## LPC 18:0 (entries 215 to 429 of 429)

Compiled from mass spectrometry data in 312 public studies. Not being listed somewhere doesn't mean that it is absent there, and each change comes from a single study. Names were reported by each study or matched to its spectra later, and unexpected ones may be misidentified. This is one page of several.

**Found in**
- articular chondrocytes (Homo sapiens) [1 study]
- ARPE-19 cells (Homo sapiens) [1 study]
- PANC-1 cells (Homo sapiens) [1 study]
- frontal cortex (Homo sapiens) [1 study]
- vitreous humor (Homo sapiens) [1 study]
- foreskin fibroblasts (Homo sapiens with human cytomegalovirus) [1 study]
- temporal cortex (Brodmann area 38) (Homo sapiens) [1 study]
- iPSC-derived microglia (Homo sapiens) [1 study]
- RCC4 cells (Homo sapiens) [1 study]
- dorsolateral prefrontal cortex (Homo sapiens) [1 study]
- HT-1080 cells (Homo sapiens) [1 study]
- adipocyte spheroids (Homo sapiens) [1 study]
- glioblastoma stem cells (Homo sapiens) [1 study]
- microglia (Homo sapiens) [1 study]
- white adipose tissue (Homo sapiens) [1 study]
- leaf (Lactuca sativa) [1 study]
- liver (Macaca fascicularis) [1 study]
- hepatic portal vein serum (Macaca fascicularis) [1 study]
- fruit (Malus domestica) [1 study]
- blood plasma (Mesocricetus auratus) [1 study]
- brain (Mesocricetus auratus) [1 study]
- juvenile whole animal (Metacarcinus magister) [1 study]
- C2C12 cells (Mus musculus) [1 study]
- adrenal gland (Mus musculus) [1 study]
- brown adipose tissue (Mus musculus) [1 study]
- eye (Mus musculus) [1 study]
- small intestine (Mus musculus) [1 study]
- testis (Mus musculus) [1 study]
- white adipose tissue (Mus musculus) [1 study]
- embryonic fibroblasts (Mus musculus) [1 study]
- embryonic stem cells (Mus musculus) [1 study]
- induced pluripotent stem cells (Mus musculus) [1 study]
- proximal small intestine (Mus musculus) [1 study]
- distal small intestine (Mus musculus) [1 study]
- hindbrain (Mus musculus) [1 study]
- gastric antrum (Mus musculus) [1 study]
- gastric corpus (Mus musculus) [1 study]
- dorsal root ganglion (Mus musculus) [1 study]
- macrophages (Mus musculus) [1 study]
- cecal contents (Mus musculus with Clostridioides difficile) [1 study]
- epididymal adipose tissue (Mus musculus) [1 study]
- cecum (Mus musculus with Bacteroides thetaiotaomicron) [1 study]
- blood (Mus musculus) [1 study]
- blood plasma (Mus musculus with Plasmodium chabaudi) [1 study]
- entorhinal cortex (Mus musculus) [1 study]
- primary visual cortex (Mus musculus) [1 study]
- cortical neurons (Mus musculus) [1 study]
- cecum (Mus musculus with Escherichia coli) [1 study]
- spleen B cells (Mus musculus) [1 study]
- cecal contents (Mus musculus with Eggerthella lenta) [1 study]
- large intestine contents (Mus musculus) [1 study]
- large intestine contents (Mus musculus with Eggerthella lenta) [1 study]
- small intestine contents (Mus musculus with Eggerthella lenta) [1 study]
- blood serum (Mus musculus with Toxoplasma gondii) [1 study]
- cultured kidney cells (Mus musculus) [1 study]
- colon contents (Mus musculus) [1 study]
- lung (Mus musculus with Mycobacterium tuberculosis) [1 study]
- adipose tissue (Mus musculus) [1 study]
- colon mucosa (Mus musculus) [1 study]
- inguinal adipose tissue (Mus musculus) [1 study]
- perigonadal adipose tissue (Mus musculus) [1 study]
- KPC cells (Mus musculus) [1 study]
- proximal small intestine contents (Mus musculus) [1 study]
- mid small intestine contents (Mus musculus) [1 study]
- distal small intestine contents (Mus musculus) [1 study]
- colon (Mus musculus) [1 study]
- bone marrow myeloid cells (Mus musculus) [1 study]
- heart ventricle (Mus musculus) [1 study]
- liver tumor (Mus musculus) [1 study]
- bronchoalveolar lavage fluid (Mus musculus) [1 study]
- articular chondrocytes (Mus musculus) [1 study]
- retinal pigment epithelium (Mus musculus) [1 study]
- mPDAC1 cells (Mus musculus) [1 study]
- pancreatic tumor cancer cells (Mus musculus) [1 study]
- pancreatic cancer cells (Mus musculus) [1 study]
- gastrocnemius muscle (Mus musculus) [1 study]
- CD4+ T cells (Mus musculus) [1 study]
- portal vein plasma (Mus musculus) [1 study]
- microglia (Mus musculus) [1 study]
- cortex (Mus musculus) [1 study]
- cultured cells (Mycoplasma mycoides) [1 study]
- white adipose tissue (Myotis lucifugus) [1 study]
- leaf (Ocimum basilicum) [1 study]
- blood serum (Oncorhynchus mykiss) [1 study]
- fruit (Phoenix dactylifera) [1 study]
- supraspinatus muscle (Rattus norvegicus) [1 study]
- distal colon (Rattus norvegicus) [1 study]
- intestinal neoplasm (Rattus norvegicus) [1 study]
- cortex (Rattus norvegicus) [1 study]
- gastrocnemius muscle (Rattus norvegicus) [1 study]
- skeletal muscle (vastus lateralis) (Rattus norvegicus) [1 study]
- heart (Rattus norvegicus) [1 study]
- kidney (Rattus norvegicus) [1 study]
- adrenal gland (Rattus norvegicus) [1 study]
- spleen (Rattus norvegicus) [1 study]
- ovary (Rattus norvegicus) [1 study]
- lung (Rattus norvegicus) [1 study]
- small intestine (Rattus norvegicus) [1 study]
- brown adipose tissue (Rattus norvegicus) [1 study]
- white adipose tissue (Rattus norvegicus) [1 study]
- vena cava (Rattus norvegicus) [1 study]
- adult female worms (Schistosoma mansoni) [1 study]
- fruit (Solanum lycopersicum) [1 study]
- optic chiasm (Xenopus laevis) [1 study]
- optic tectum (Xenopus laevis) [1 study]
- dental plaque (microbial community with Homo sapiens) [1 study]

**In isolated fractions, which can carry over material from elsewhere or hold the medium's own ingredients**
- frontal cortex, extracellular vesicles (Homo sapiens) [2 studies]
- culture medium (Mus musculus) [2 studies]
- corpus luteum, lipid droplets (Bos taurus) [1 study]
- culture medium (Cricetulus griseus) [1 study]
- endometrial mesenchymal stem cells, culture medium (Homo sapiens) [1 study]
- blood plasma, HDL (Homo sapiens) [1 study]
- HT-29 cells, culture medium (Homo sapiens) [1 study]
- Caco-2 cells, culture medium (Homo sapiens) [1 study]
- skeletal muscle, mitochondria (Homo sapiens) [1 study]
- culture medium (Homo sapiens) [1 study]
- gastric antrum, isolated glands (Mus musculus) [1 study]
- gastric corpus, isolated glands (Mus musculus) [1 study]
- endothelial cells, extracellular vesicles (Mus musculus) [1 study]
- heart, mitochondria (Mus musculus) [1 study]
- skeletal muscle, mitochondria (Mus musculus) [1 study]
- blood plasma, lipoprotein fractions (Mus musculus) [1 study]
- kidney cortex, mitochondria (Rattus norvegicus) [1 study]

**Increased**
- pansteatitis vs healthy, in males [adipose tissue of wild-caught male Mozambique tilapia from Loskop Dam]: 4.5× (n=9)
- fibrotic vs mildly diseased section [tricuspid aortic valve tissue from female patients with fibro-calcific aortic valve disease]: 4.6× (n=6)
- calcific vs mildly diseased section [tricuspid aortic valve tissue from female patients with fibro-calcific aortic valve disease]: 6.6× (n=6)
- calcific vs mildly diseased section [tricuspid aortic valve tissue from male patients with fibro-calcific aortic valve disease]: 2.2× (n=8)
- calcific vs mildly diseased section [bicuspid aortic valve tissue from female patients with fibro-calcific aortic valve disease]: 3.6× (n=4)
- calcific vs mildly diseased section [bicuspid aortic valve tissue from male patients with fibro-calcific aortic valve disease]: 4.3× (n=4)
- high-fat diet vs control diet, at 16 weeks [blood plasma of male C57BL/6 mice]: 1.7× (n=10)
- high-fat diet vs control diet, at 24 weeks [blood plasma of male C57BL/6 mice]: 1.6× (n=8)
- diet-induced obesity vs lean [blood plasma of male Wistar rats]: 1.7× (n=4)
- long-chain triglyceride ketogenic diet vs control diet [plasma of mice bearing WM3311 human melanoma xenografts]: 1.5× (n=10)
- high-fat diet vs low-fat control diet, before meal [blood plasma of rats fed a high-fat diet vs blood plasma of rats fed a low-fat control diet]: 1.6× (n=10)
- high-fat diet vs chow diet [cardiac puncture plasma of male C57BL/6J mice]: 1.7× (n=8)
- high-fat diet vs chow diet [portal vein plasma of male C57BL/6J mice]: 1.7× (n=8)
- Day 2 vs Day 0 after enrollment [EDTA plasma of adults with moderate to severe ARDS]: 1.9× (n=130)
- high-fat diet vs chow diet, both with plain water [serum of adult male C57BL/6 mice]: 1.9× (n=11)
- sepsis-induced direct (pulmonary) ARDS vs indirect (extrapulmonary) ARDS [serum of adult people]: 1.8× (n=30)
- acetylated LDL preload vs untreated [bone marrow-derived macrophages from male C57BL/6J mice]: 1.6× (n=4)
- TLR4 ligand (48 h) vs untreated [bone marrow-derived macrophages from C57BL/6J mice]: 1.7× (n=4)
- TLR4 ligand (48 h) vs untreated, in MyD88 knockout [bone marrow-derived macrophages from C57BL/6J mice]: 1.9× (n=4)
- bleomycin (1 week) vs saline [bronchoalveolar lavage fluid of adult male C57BL/6 mice]: 2.2× (n=6)
- high-fat diet (placebo water) vs chow diet [cecal contents of C57BL/6J mice]: 3.3× (n=3)
- metronidazole vs placebo, both on high-fat diet [cecal contents of C57BL/6J mice]: 2.6× (n=4)
- 30 h after C. difficile challenge vs before challenge [cecal content of cefoperazone-treated adult C57BL/6 mice]: 3.7× (n=7)
- amoxicillin vs vehicle [luminal contents of the cecum of C57BL/6 mice]: 1.7× (n=6)
- high-fat diet vs low-fat diet, in wild type [colon of female mice]: 1.9× (n=8)
- MMV689028 (0.5 µM, 5 h) vs DMSO [cultured bloodstream-form Trypanosoma brucei brucei strain 427 cells]: 4.7× (n=4)
- MMV689029 (0.5 µM, 5 h) vs DMSO [cultured bloodstream-form Trypanosoma brucei brucei strain 427 cells]: 4.1× (n=4)
- Ift88 knockout vs Ift88 rescue [mouse Ift88-null kidney cells]: 1.7× (n=6)
- atorvastatin (72 h) vs untreated [patient-derived dedifferentiated liposarcoma cell lines]: 1.6× (n=18)
- Spade vs wild type at 10 weeks [ear skin of mice at 10 weeks of age]: 2.2× (n=3)
- exclusive enteral nutrition diet vs omnivore diet [stool of healthy adult volunteers]: 1.9× (n=10)
- high-cellulose purified diet vs low-fiber purified diet, both with anti-PD-1 [feces of female C57BL/6J mice bearing subcutaneous tumors]: 3.4× (n=6)
- CMPD1 (25 µM, 14 days) persister cells vs untreated parent cells [human RKI1 patient-derived glioblastoma stem cells]: 3.1× (n=3)
- infarct region 3 h after ischemia/reperfusion vs sham control [left ventricle heart tissue of mice]: 2.1× (n=6)
- infarct region 24 h after ischemia/reperfusion vs sham control [left ventricle heart tissue of mice]: 2.6× (n=6)
- infarct region 3 days after ischemia/reperfusion vs sham control [left ventricle heart tissue of mice]: 1.6× (n=6)
- acute 5% CCl4 vs olive oil control [liver of adult male mice]: 1.9× (n=6)
- db/db vs WT, both exposed to room air [lungs of 10-week-old female db/db mice vs lungs of 10-week-old female WT C57BL/6J mice]: 1.6× (n=8)
- giredestrant (7 days) vs DMSO [human MCF-7 breast cancer cells]: 1.9× (n=4)
- giredestrant (14 days) vs DMSO [human MCF-7 breast cancer cells]: 1.7× (n=4)
- giredestrant (1 nM, 7 days) vs DMSO [human MCF-7 breast cancer cells]: 2× (n=4)
- palbociclib (200 nM, 7 days) vs DMSO [human MCF-7 breast cancer cells]: 1.6× (n=4)
- giredestrant plus palbociclib (7 days) vs DMSO [human MCF-7 breast cancer cells]: 4.1× (n=4)
- heat stress (38 °C, 1 day) vs control (22 °C) [upper-ground parts of 17-day-old Arabidopsis thaliana Col-0 plants grown on agar plates]: 2.3× (n=3)
- 8 weeks of endurance training vs sedentary control [white adipose tissue of adult male F344 rats]: 2.3× (n=5)

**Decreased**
- diabetic (type 1 diabetes) vs non-diabetic [plasma of 36-week-old non-obese diabetic (NOD) mice]: 1.5× (n=30)
- necrotizing soft-tissue infection vs non-infected controls [human EDTA blood plasma]: 3.7× (n=24)
- COVID-19 patients in ICU vs COVID-19 patients not in ICU [blood plasma of adult hospital patients tested for SARS-CoV-2]: 1.6× (n=90)
- delivery vs first trimester [maternal blood plasma from pregnant women]: 1.9× (n=56)
- delivery vs first trimester [plasma of pregnant women]: 2.2× (n=44)
- septic shock with gram-negative bloodstream infection vs ICU controls [blood plasma of adult intensive care unit patients]: 4× (n=21)
- trans vs cis unsaturated high-fat diet [blood plasma of Ldlr-/- mice fed a high-fat diet enriched in trans unsaturated fatty acids vs blood plasma of Ldlr-/- mice fed a high-fat diet enriched in cis unsaturated fatty acids]: 2× (n=10)
- alkylglycerol diet vs standard chow, in dilated cardiomyopathy [blood plasma of 26-week-old female mice]: 1.7× (n=7)
- alkylglycerol diet vs standard chow, in non-transgenic mice [blood plasma of 26-week-old female mice]: 2× (n=11)
- pancreatic cancer vs healthy [human blood plasma]: 1.7× (n=104)
- diabetes vs non-diabetic controls [serum from older men]: 1.5× (n=5)
- sepsis-induced indirect (extrapulmonary) ARDS vs healthy controls [serum of adult people]: 4× (n=30)
- sepsis-induced direct (pulmonary) ARDS vs healthy controls [serum of adult people]: 2.2× (n=30)
- skeletonised bone after 219-872 days outdoors vs fresh bone before placement [anterior midshaft tibial cortical bone of human female body donors]: 180× (n=4)
- TLR3 ligand (48 h) vs no ligand, both preloaded with acetylated LDL [bone marrow-derived macrophages from male C57BL/6J mice]: 1.8× (n=4)
- TLR4 ligand (48 h) vs no ligand, both preloaded with acetylated LDL [bone marrow-derived macrophages from male C57BL/6J mice]: 2× (n=4)
- TLR7 ligand (48 h) vs no ligand, both preloaded with acetylated LDL [bone marrow-derived macrophages from male C57BL/6J mice]: 1.5× (n=4)
- TLR9 ligand (48 h) vs no ligand, both preloaded with acetylated LDL [bone marrow-derived macrophages from male C57BL/6J mice]: 2× (n=4)
- interferon-gamma vs untreated [bone marrow-derived macrophages from C57BL/6J mice, wild-type]: 1.7× (n=4)
- interferon-gamma vs untreated, in IFNAR knockout cells [bone marrow-derived macrophages from C57BL/6J mice, IFNAR knockout]: 2.1× (n=4)
- TLR4 ligand vs untreated, in IFNAR knockout cells [bone marrow-derived macrophages from C57BL/6J mice, IFNAR knockout]: 2× (n=4)
- LPS plus IFNγ vs untreated [bone marrow-derived macrophages from mice]: 4.3× (n=4)
- Th17 conditions vs no added cytokines, wild type [in vitro differentiated CD4+ T cells from wild-type C57BL/6 mice]: 1.6× (n=3)
- 12 h after C. difficile challenge vs before challenge [cecal content of cefoperazone-treated adult C57BL/6 mice]: 2.6× (n=7)
- 129S1 vs C57BL/6J [cecal contents of male 129S1 mice fed a high-fat diet vs cecal contents of male C57BL/6J mice fed a high-fat diet]: 3.1× (n=6)
- 129S6 vs C57BL/6J [cecal contents of male 129S6 mice fed a high-fat diet vs cecal contents of male C57BL/6J mice fed a high-fat diet]: 2× (n=6)
- medium conditioned 24 h by pulmonary artery smooth muscle cells vs fresh growth medium [complete vascular smooth muscle cell growth medium vs complete vascular smooth muscle cell growth medium, not exposed to cells]: 2.5× (n=3)
- diapause-inducing short-day vs diapause-averting long-day photoperiod [11-day-old eggs of Aedes albopictus]: 1.9× (n=4)
- week 4 vs week 1 after diagnosis [stool of people with primary Clostridioides difficile infection]: 2.4× (n=36)
- age 24 months vs birth [feces of infants and young children]: 4.1× (n=40)
- Altered Schaedler flora colonization vs germ-free [feces of adult male C57BL/6 mice]: 3.3× (n=6)
- specific pathogen free microbiota vs germ-free [feces of adult male C57BL/6 mice]: 21× (n=6)
- specific-pathogen-free microbiota vs germ-free [feces of adult C57BL/6 mice]: 2.1× (n=6)
- cardiomyocyte-specific Pla2g6 knockout vs wild type, both after transverse aortic constriction [hearts of adult male C57BL/6J mice]: 1.8× (n=5)
- TM6SF2 overexpression vs empty vector [human Huh-7 Lok hepatoma cells, grown in delipidated serum medium]: 1.7× (n=3)
- 1000 nM methotrexate (24 h) vs vehicle [human K562 cells]: 2.1× (n=10)
- ndufs2-/- vs wild type [whole 7-day-old zebrafish larvae]: 12× (n=3)
- trans-fatty-acid vs cis-fatty-acid high-fat diet [liver of Ldlr-/- mice]: 1.9× (n=10)
- Zeb1 stable knockdown vs shCtrl control [human MDA-MB-231 breast cancer cells]: 8.2× (n=9)
- lipid-depleted vs lipid-replete serum, in RPMI [KrasG12D; Trp53-null mouse pancreatic ductal adenocarcinoma cells (mPDAC1) cultured in RPMI-1640]: 1.6× (n=3)
- lipid-depleted vs lipid-replete serum, in TIFM + arginine [KrasG12D; Trp53-null mouse pancreatic ductal adenocarcinoma cells (mPDAC1) cultured in TIFM supplemented with 1.149 mM arginine]: 2× (n=3)
- 3 days after induction of differentiation vs preadipocytes [primary human subcutaneous white preadipocytes expanded in culture and differentiated into adipocytes]: 2.7× (n=3)

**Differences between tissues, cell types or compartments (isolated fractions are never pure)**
- bone marrow-derived macrophages vs resident peritoneal macrophages [Mus musculus]: 6.5× lower (n=6)
- bone marrow-derived macrophages vs resident peritoneal macrophages [Mus musculus]: 7.1× lower (n=6)
- colon vs ileum [Canis lupus familiaris]: 7.2× lower (n=6)
- gastric corpus vs gastric antrum [Mus musculus]: 5.9× higher (n=6)
- visceral vs subcutaneous adipose tissue [adipose tissue from colorectal cancer patients]: 1.7× higher (n=59)